Macaca mulatta CRNN – Cornulin

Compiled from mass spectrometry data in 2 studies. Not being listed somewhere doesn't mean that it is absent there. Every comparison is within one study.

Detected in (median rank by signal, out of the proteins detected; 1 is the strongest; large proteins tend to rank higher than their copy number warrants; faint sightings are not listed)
- skin of back: rank 2300 of 5300 (1 study)

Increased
- albumin-depleted amniotic fluid from pregnant rhesus macaques; gestation day 110 vs day 85: 1.9-fold (n=7)
- albumin-depleted amniotic fluid from pregnant rhesus macaques; gestation day 135 vs day 85: 1.9-fold (n=7)